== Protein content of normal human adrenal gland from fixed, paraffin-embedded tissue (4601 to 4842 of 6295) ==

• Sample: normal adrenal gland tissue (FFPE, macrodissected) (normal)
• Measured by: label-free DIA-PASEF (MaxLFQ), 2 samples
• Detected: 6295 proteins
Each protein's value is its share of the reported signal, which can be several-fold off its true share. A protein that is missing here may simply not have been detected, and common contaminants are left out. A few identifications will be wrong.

Rank	Gene	Name	Abundance (ppm)	Found in
4601	PIGG	GPI ethanolamine phosphate transferase 2, catalytic subunit	24	2/2
4602	MOCS3	Adenylyltransferase and sulfurtransferase MOCS3	24	2/2
4603	NCF4	Neutrophil cytosol factor 4	24	2/2
4604	ARHGEF28	Rho guanine nucleotide exchange factor 28	24	2/2
4605	LEMD3	Inner nuclear membrane protein Man1	24	2/2
4606	FHL3	Four and a half LIM domains protein 3	24	2/2
4607	SMARCE1	SWI/SNF-related matrix-associated actin-dependent regulator of chromatin subfamily E member 1	24	2/2
4608	QRSL1	Glutamyl-tRNA(Gln) amidotransferase subunit A, mitochondrial	24	2/2
4609	LRRC41	Leucine-rich repeat-containing protein 41	24	1/2
4610	GCHFR	GTP cyclohydrolase 1 feedback regulatory protein	24	1/2
4611	TMEM63A	Mechanosensitive cation channel TMEM63A	24	2/2
4612	RPRD1A	Regulation of nuclear pre-mRNA domain-containing protein 1A	24	2/2
4613	CMSS1	Protein CMSS1	24	2/2
4614	MARCKSL1	MARCKS-related protein	24	2/2
4615	RBM10	RNA-binding protein 10	24	2/2
4616	DPP10	Inactive dipeptidyl peptidase 10	24	2/2
4617	PTPN12	Tyrosine-protein phosphatase non-receptor type 12	24	2/2
4618	DOCK5	Dedicator of cytokinesis protein 5	24	2/2
4619	CBX1	Chromobox protein homolog 1	24	2/2
4620	GDPD1	Lysophospholipase D GDPD1	24	2/2
4621	MRPL43	Large ribosomal subunit protein mL43	24	1/2
4622	PLCL1	Inactive phospholipase C-like protein 1	24	2/2
4623	DDX47	Probable ATP-dependent RNA helicase DDX47	24	2/2
4624	QRICH1	Transcriptional regulator QRICH1	24	2/2
4625	IKBKG	NF-kappa-B essential modulator	24	2/2
4626	DYRK1A	Dual specificity tyrosine-phosphorylation-regulated kinase 1A	24	2/2
4627	TGFBRAP1	Transforming growth factor-beta receptor-associated protein 1	24	2/2
4628	PEX10	Peroxisome biogenesis factor 10	24	2/2
4629	COL5A1	Collagen alpha-1(V) chain	24	1/2
4630	QTRT2	Queuine tRNA-ribosyltransferase accessory subunit 2	24	2/2
4631	PPP1R9A	Neurabin-1	24	2/2
4632	MED1	Mediator of RNA polymerase II transcription subunit 1	24	2/2
4633	ZC3H13	Zinc finger CCCH domain-containing protein 13	24	2/2
4634	S100A16	Protein S100-A16	24	2/2
4635	SRPX	Sushi repeat-containing protein SRPX	24	2/2
4636	SNF8	Vacuolar-sorting protein SNF8	24	2/2
4637	NELFE	Negative elongation factor E	24	2/2
4638	SMARCC1	SWI/SNF complex subunit SMARCC1	24	2/2
4639	VPS13D	Intermembrane lipid transfer protein VPS13D	24	2/2
4640	PPP1R1B	Protein phosphatase 1 regulatory subunit 1B	24	2/2
4641	OBSL1	Obscurin-like protein 1	24	2/2
4642	VEZT	Vezatin	24	2/2
4643	GRAMD1A	Protein Aster-A	24	2/2
4644	HOXA5	Homeobox protein Hox-A5	24	2/2
4645	PDCD11	Protein RRP5 homolog	24	2/2
4646	ASPSCR1	Tether containing UBX domain for GLUT4	24	2/2
4647	AQR	RNA helicase aquarius	24	2/2
4648	ZGPAT	Zinc finger CCCH-type with G patch domain-containing protein	24	2/2
4649	LOXL3	Lysyl oxidase homolog 3	24	2/2
4650	ZW10	Centromere/kinetochore protein zw10 homolog	24	2/2
4651	ABHD4	(Lyso)-N-acylphosphatidylethanolamine lipase	23	2/2
4652	ORMDL1	ORM1-like protein 1	23	2/2
4653	NR2F2	COUP transcription factor 2	23	2/2
4654	CD81	CD81 antigen	23	2/2
4655	PFDN5	Prefoldin subunit 5	23	2/2
4656	GTPBP3	5-taurinomethyluridine-[tRNA] synthase subunit GTPB3, mitochondrial	23	2/2
4657	RNF40	E3 ubiquitin-protein ligase BRE1B	23	2/2
4658	WDFY3	WD repeat and FYVE domain-containing protein 3	23	2/2
4659	NUDCD1	NudC domain-containing protein 1	23	2/2
4660	TRRAP	Transformation/transcription domain-associated protein	23	2/2
4661	CWC15	Spliceosome-associated protein CWC15 homolog	23	2/2
4662	LRRC8E	Volume-regulated anion channel subunit LRRC8E	23	2/2
4663	PALM2AKAP2	PALM2-AKAP2 fusion protein	23	2/2
4664	RUFY2	RUN and FYVE domain-containing protein 2	23	2/2
4665	HERC4	Probable E3 ubiquitin-protein ligase HERC4	23	2/2
4666	PYCARD	Apoptosis-associated speck-like protein containing a CARD	23	2/2
4667	ZAP70	Tyrosine-protein kinase ZAP-70	23	2/2
4668	DTD2	D-aminoacyl-tRNA deacylase 2	23	2/2
4669	STX16	Syntaxin-16	23	2/2
4670	DIAPH2	Protein diaphanous homolog 2	23	2/2
4671	MVB12A	Multivesicular body subunit 12A	23	1/2
4672	ABR	Active breakpoint cluster region-related protein	23	1/2
4673	CHD3	Chromodomain-helicase-DNA-binding protein 3	23	2/2
4674	BCAS3	BCAS3 microtubule associated cell migration factor	23	2/2
4675	POLR2C	DNA-directed RNA polymerase II subunit RPB3	23	2/2
4676	SCAF8	SR-related and CTD-associated factor 8	23	2/2
4677	ANAPC4	Anaphase-promoting complex subunit 4	23	2/2
4678	AGTRAP	Type-1 angiotensin II receptor-associated protein	23	1/2
4679	PACS2	Phosphofurin acidic cluster sorting protein 2	23	2/2
4680	MRPL55	Large ribosomal subunit protein mL55	23	2/2
4681	RRP8	Ribosomal RNA-processing protein 8	23	2/2
4682	EVL	Ena/VASP-like protein	23	2/2
4683	IFITM3	Interferon-induced transmembrane protein 3	23	2/2
4684	GOLM1	Golgi membrane protein 1	23	2/2
4685	REPIN1	DNA-binding protein REPIN1	23	2/2
4686	TRMT1	tRNA (guanine(26)-N(2))-dimethyltransferase	23	1/2
4687	ATG16L1	Autophagy-related protein 16-1	23	2/2
4688	ZC3H7B	Zinc finger CCCH domain-containing protein 7B	23	2/2
4689	STAM2	Signal transducing adapter molecule 2	23	2/2
4690	ELOA	Elongin-A	23	2/2
4691	MRPS16	Small ribosomal subunit protein bS16m	23	2/2
4692	INHBC	Inhibin beta C chain	23	2/2
4693	PHAX	Phosphorylated adapter RNA export protein	23	2/2
4694	TRIM22	E3 ubiquitin-protein ligase TRIM22	23	1/2
4695	F8A1	40-kDa huntingtin-associated protein	23	1/2
4696	OSBPL2	Oxysterol-binding protein-related protein 2	23	2/2
4697	ZNF527	Zinc finger protein 527	23	2/2
4698	EXOSC4	Exosome complex component RRP41	23	2/2
4699	CAMK2G	Calcium/calmodulin-dependent protein kinase type II subunit gamma	23	2/2
4700	CCM2	Cerebral cavernous malformations 2 protein	23	2/2
4701	HK2	Hexokinase-2	23	1/2
4702	ATP2C1	Calcium-transporting ATPase type 2C member 1	23	2/2
4703	INTS13	Integrator complex subunit 13	23	2/2
4704	UBE3A	Ubiquitin-protein ligase E3A	23	2/2
4705	RBM27	RNA-binding protein 27	23	2/2
4706	GRWD1	Glutamate-rich WD repeat-containing protein 1	23	2/2
4707	SFN	14-3-3 protein sigma	23	1/2
4708	DOK2	Docking protein 2	23	2/2
4709	THBS2	Thrombospondin-2	23	1/2
4710	PLEK2	Pleckstrin-2	23	2/2
4711	TFCP2	Alpha-globin transcription factor CP2	23	2/2
4712	FCHO2	F-BAR domain only protein 2	23	2/2
4713	EPB41L5	Band 4.1-like protein 5	23	2/2
4714	THOC1	THO complex subunit 1	23	2/2
4715	MAPRE3	Microtubule-associated protein RP/EB family member 3	23	1/2
4716	PEG3	Paternally-expressed gene 3 protein	23	2/2
4717	UBAC1	Ubiquitin-associated domain-containing protein 1	23	2/2
4718	ARRB1	Beta-arrestin-1	23	2/2
4719	PPP6R2	Serine/threonine-protein phosphatase 6 regulatory subunit 2	23	2/2
4720	TPSB2/TPSAB1	Tryptase beta-2	23	2/2
4721	POP1	Ribonucleases P/MRP protein subunit POP1	23	2/2
4722	HSD11B1	11-beta-hydroxysteroid dehydrogenase 1	23	2/2
4723	CPS1	Carbamoyl-phosphate synthase [ammonia], mitochondrial	23	1/2
4724	PPP4R3A	Serine/threonine-protein phosphatase 4 regulatory subunit 3A	23	2/2
4725	PRAM1	PML-RARA-regulated adapter molecule 1	23	1/2
4726	JPT2	Jupiter microtubule associated homolog 2	23	2/2
4727	NAALAD2	N-acetylated-alpha-linked acidic dipeptidase 2	23	2/2
4728	GIMAP1	GTPase IMAP family member 1	23	2/2
4729	ARSD	Arylsulfatase D	23	2/2
4730	SLC12A9	Solute carrier family 12 member 9	23	2/2
4731	DHX16	Pre-mRNA-splicing factor ATP-dependent RNA helicase DHX16	23	2/2
4732	MLST8	Target of rapamycin complex subunit LST8	23	2/2
4733	POLR2H	DNA-directed RNA polymerases I, II, and III subunit RPABC3	23	2/2
4734	UPRT	Uracil phosphoribosyltransferase homolog	23	2/2
4735	PSME4	Proteasome activator complex subunit 4	23	2/2
4736	SLC2A1	Solute carrier family 2, facilitated glucose transporter member 1	23	2/2
4737	OXSM	3-oxoacyl-[acyl-carrier-protein] synthase, mitochondrial	23	2/2
4738	UPF2	Regulator of nonsense transcripts 2	23	2/2
4739	GPNMB	Transmembrane glycoprotein NMB	23	2/2
4740	TTC19	Tetratricopeptide repeat protein 19, mitochondrial	23	2/2
4741	PPIE	Peptidyl-prolyl cis-trans isomerase E	23	2/2
4742	PPL	Periplakin	23	2/2
4743	NUTF2	Nuclear transport factor 2	23	2/2
4744	SIPA1	Signal-induced proliferation-associated protein 1	22	2/2
4745	NSA2	Ribosome biogenesis protein NSA2 homolog	22	2/2
4746	EI24	Etoposide-induced protein 2.4 homolog	22	2/2
4747	WDSUB1	WD repeat, SAM and U-box domain-containing protein 1	22	2/2
4748	PTK2B	Protein-tyrosine kinase 2-beta	22	2/2
4749	RAPH1	Ras-associated and pleckstrin homology domains-containing protein 1	22	2/2
4750	DHX32	Putative pre-mRNA-splicing factor ATP-dependent RNA helicase DHX32	22	2/2
4751	NUMBL	Numb-like protein	22	2/2
4752	M6PR	Cation-dependent mannose-6-phosphate receptor	22	2/2
4753	ARHGEF18	Rho guanine nucleotide exchange factor 18	22	2/2
4754	TSC22D4	TSC22 domain family protein 4	22	2/2
4755	DPP9	Dipeptidyl peptidase 9	22	2/2
4756	MGAT1	Alpha-1,3-mannosyl-glycoprotein 2-beta-N-acetylglucosaminyltransferase	22	2/2
4757	SRA1	Steroid receptor RNA activator 1	22	2/2
4758	WDR41	WD repeat-containing protein 41	22	2/2
4759	ATG2A	Autophagy-related protein 2 homolog A	22	2/2
4760	TES	Testin	22	2/2
4761	USP48	Ubiquitin carboxyl-terminal hydrolase 48	22	2/2
4762	THG1L	Probable tRNA(His) guanylyltransferase	22	2/2
4763	GNPTG	N-acetylglucosamine-1-phosphotransferase subunit gamma	22	2/2
4764	CPN2	Carboxypeptidase N subunit 2	22	2/2
4765	CD151	CD151 antigen	22	1/2
4766	LTBP3	Latent-transforming growth factor beta-binding protein 3	22	2/2
4767	GLRX5	Glutaredoxin-related protein 5, mitochondrial	22	2/2
4768	HMGCR	3-hydroxy-3-methylglutaryl-coenzyme A reductase	22	1/2
4769	NHSL2	NHS-like protein 2	22	2/2
4770	EXD2	Exonuclease 3'-5' domain-containing protein 2	22	2/2
4771	MINK1	Misshapen-like kinase 1	22	2/2
4772	HGH1	Protein HGH1 homolog	22	1/2
4773	ATP1A3	Sodium/potassium-transporting ATPase subunit alpha-3	22	1/2
4774	LONP2	Lon protease homolog 2, peroxisomal	22	2/2
4775	CYP4F11	Cytochrome P450 4F11	22	2/2
4776	ZNF318	Zinc finger protein 318	22	2/2
4777	DEPDC5	GATOR1 complex protein DEPDC5	22	2/2
4778	TMEM237	Transmembrane protein 237	22	2/2
4779	FBXO3	F-box only protein 3	22	2/2
4780	TRAPPC3	Trafficking protein particle complex subunit 3	22	1/2
4781	YTHDF2	YTH domain-containing family protein 2	22	2/2
4782	ERI3	ERI1 exoribonuclease 3	22	2/2
4783	RAET1G	UL-16 binding protein 5	22	2/2
4784	CNBP	CCHC-type zinc finger nucleic acid binding protein	22	2/2
4785	TBC1D22A	TBC1 domain family member 22A	22	2/2
4786	SLC2A13	Proton myo-inositol cotransporter	22	2/2
4787	SNX14	Sorting nexin-14	22	2/2
4788	HEXIM1	Protein HEXIM1	22	2/2
4789	NOC4L	Nucleolar complex protein 4 homolog	22	2/2
4790	ASPN	Asporin	22	2/2
4791	METAP1D	Methionine aminopeptidase 1D, mitochondrial	22	2/2
4792	GAS7	Growth arrest-specific protein 7	22	2/2
4793	PHF5A	PHD finger-like domain-containing protein 5A	22	2/2
4794	SPPL2A	Signal peptide peptidase-like 2A	22	2/2
4795	CYSTM1	Cysteine-rich and transmembrane domain-containing protein 1	22	2/2
4796	MICAL1	[F-actin]-monooxygenase MICAL1	22	2/2
4797	MOSPD2	Motile sperm domain-containing protein 2	22	2/2
4798	PEX6	Peroxisomal ATPase PEX6	22	2/2
4799	VKORC1L1	Vitamin K epoxide reductase complex subunit 1-like protein 1	22	1/2
4800	VCAM1	Vascular cell adhesion protein 1	22	2/2
4801	VAMP7	Vesicle-associated membrane protein 7	22	2/2
4802	ADGRF5	Adhesion G protein-coupled receptor F5	22	2/2
4803	ERCC4	DNA repair endonuclease XPF	22	2/2
4804	MACO1	Macoilin	22	2/2
4805	NCSTN	Nicastrin	22	1/2
4806	COG6	Conserved oligomeric Golgi complex subunit 6	22	2/2
4807	SELENOH	Selenoprotein H	22	2/2
4808	GDPD3	Lysophospholipase D GDPD3	22	2/2
4809	DCAF5	DDB1- and CUL4-associated factor 5	22	2/2
4810	UBE2J1	Ubiquitin-conjugating enzyme E2 J1	22	2/2
4811	SETDB1	Histone-lysine N-methyltransferase SETDB1	22	2/2
4812	SMAD4	Mothers against decapentaplegic homolog 4	22	2/2
4813	GIMAP7	GTPase IMAP family member 7	22	2/2
4814	RANBP9	Ran-binding protein 9	22	2/2
4815	KIAA1191	Putative monooxygenase p33MONOX	22	2/2
4816	ZNF737	Zinc finger protein 737	22	2/2
4817	TYW1	S-adenosyl-L-methionine-dependent tRNA 4-demethylwyosine synthase TYW1	22	2/2
4818	LAMTOR2	Ragulator complex protein LAMTOR2	22	1/2
4819	GGT3P/GGT1	Putative glutathione hydrolase 3 proenzyme	22	1/2
4820	BRI3BP	BRI3-binding protein	22	2/2
4821	GNA15	Guanine nucleotide-binding protein subunit alpha-15	22	2/2
4822	DSCAML1	Cell adhesion molecule DSCAML1	22	2/2
4823	ARRDC1	Arrestin domain-containing protein 1	22	2/2
4824	RPL7L1	Ribosomal protein uL30-like	22	2/2
4825	PSMD10	26S proteasome non-ATPase regulatory subunit 10	22	2/2
4826	PUSL1	tRNA pseudouridine synthase-like 1	22	2/2
4827	RNASET2	Ribonuclease T2	22	2/2
4828	DDX54	ATP-dependent RNA helicase DDX54	22	2/2
4829	PIP4P2	Type 2 phosphatidylinositol 4,5-bisphosphate 4-phosphatase	22	2/2
4830	UTP6	U3 small nucleolar RNA-associated protein 6 homolog	22	2/2
4831	ALMS1	Centrosome-associated protein ALMS1	21	2/2
4832	NCF1	Neutrophil cytosol factor 1	21	2/2
4833	TGOLN2	Trans-Golgi network integral membrane protein 2	21	2/2
4834	HK3	Hexokinase-3	21	2/2
4835	GNPAT	Dihydroxyacetone phosphate acyltransferase	21	2/2
4836	CEBPZ	CCAAT/enhancer-binding protein zeta	21	2/2
4837	PBLD	Phenazine biosynthesis-like domain-containing protein	21	2/2
4838	RPP25	Ribonuclease P protein subunit p25	21	2/2
4839	LPIN1	Phosphatidate phosphatase LPIN1	21	2/2
4840	HLA-DQB1	HLA class II histocompatibility antigen, DQ beta 1 chain	21	2/2
4841	RIC3	Protein RIC-3	21	1/2
4842	SLC35B2	Adenosine 3'-phospho 5'-phosphosulfate transporter 1	21	2/2